# Cricetulus griseus I79_001266 Cytoplasmic dynein 1 intermediate chain 2

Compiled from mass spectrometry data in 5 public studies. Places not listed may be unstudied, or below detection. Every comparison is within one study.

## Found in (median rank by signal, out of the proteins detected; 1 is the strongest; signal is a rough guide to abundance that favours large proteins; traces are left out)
- CHO-K1 cells	#1300 of 3700 (4 studies, 600 to 2700)
- CHO cells	#800 of 1200 (1 study)
- CHO-K1GS cells	#2500 of 4700 (1 study)